== DGDG 16:2_18:3 ==

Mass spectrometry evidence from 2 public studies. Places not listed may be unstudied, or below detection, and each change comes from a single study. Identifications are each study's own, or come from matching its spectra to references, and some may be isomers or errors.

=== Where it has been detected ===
aerial parts (Arabidopsis thaliana); 1 study
shoot (Arabidopsis thaliana); 1 study
fruit (Fragaria x ananassa); 1 study
leaf (Ocimum basilicum); 1 study
aerial parts (Solanum melongena); 1 study

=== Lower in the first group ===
upper-ground parts of 17-day-old Arabidopsis thaliana Col-0 plants grown on agar plates | heat stress (38 °C, 1 day) vs control (22 °C) | 2-fold (n=3)